Pwwp3a PWWP domain-containing DNA repair factor 3A in Rattus norvegicus

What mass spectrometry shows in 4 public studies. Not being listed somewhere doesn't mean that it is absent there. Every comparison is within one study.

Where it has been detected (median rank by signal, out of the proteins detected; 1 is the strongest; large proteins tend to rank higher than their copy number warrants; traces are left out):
* heart primordium  no. 3300 of 7200 (1 study)
* testis  no. 3400 of 5600 (1 study)
* primitive heart tube  no. 4700 of 7100 (1 study)
* INS-1E cells  no. 6700 of 10000 (1 study)

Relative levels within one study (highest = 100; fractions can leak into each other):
* fractions of INS-1E cells: nucleus 100, membranes 46, whole 24

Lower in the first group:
* rat INS-1E insulinoma cells; thapsigargin 200 nM (16 h) vs untreated: 1.9x (n=2)
* rat INS-1E insulinoma cells; thapsigargin 200 nM (24 h) vs untreated: 2.1x (n=2)

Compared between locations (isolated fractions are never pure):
* Rattus norvegicus INS-1E cells; nucleus vs total lysate: 4x higher (n=3)